RER1 Protein RER1, Sus scrofa

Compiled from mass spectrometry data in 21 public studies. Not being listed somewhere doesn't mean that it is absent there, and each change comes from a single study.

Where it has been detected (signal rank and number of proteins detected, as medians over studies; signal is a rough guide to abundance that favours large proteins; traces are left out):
pituitary gland [no. 600 of 6400 (1 study)]
proximal colon [no. 590 of 3500 (1 study)]
cecum [no. 880 of 3500 (1 study)]
glomerulus [no. 570 of 1400 (1 study)]
granulosa cells [no. 930 of 3100 (1 study)]
lung [no. 1300 of 6100 (1 study)]
oocytes [no. 760 of 1700 (1 study)]
pancreatic ductal organoids [no. 1800 of 8300 (1 study)]
pancreas [no. 1700 of 6500 (2 studies, 1600 to 1900)]
liver [no. 1300 of 3700 (2 studies, 1200 to 1400)]
breast [no. 1100 of 2200 (1 study)]
lung [no. 1700 of 4600 (1 study)]
IPEC-J2 cells (Sus scrofa with Salmonella enterica) [no. 1200 of 2100 (1 study)]
IPEC-J2 cells [no. 1200 of 2000 (1 study)]
endometrium [no. 1900 of 5100 (1 study)]
duodenum [no. 1700 of 3500 (1 study)]
longissimus dorsi muscle [no. 2100 of 5100 (1 study)]
heart [no. 1500 of 2400 (1 study)]
lung upper lobe [no. 1900 of 2900 (1 study)]
anterior pituitary cells [no. 2900 of 6400 (1 study)]
jejunum [no. 2200 of 3500 (1 study)]
lung lower lobe [no. 2100 of 3200 (1 study)]
stomach pylorus [no. 2100 of 3000 (1 study)]
distal colon [no. 2200 of 3200 (1 study)]
ileum [no. 2300 of 3300 (1 study)]
heart left ventricle [no. 2400 of 3500 (1 study)]

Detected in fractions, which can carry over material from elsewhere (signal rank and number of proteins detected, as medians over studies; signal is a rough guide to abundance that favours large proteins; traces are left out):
gastric parietal cells, stimulation-associated vesicles [no. 300 of 2400 (1 study)]
gastric parietal cells, tubulovesicles [no. 530 of 2400 (1 study)]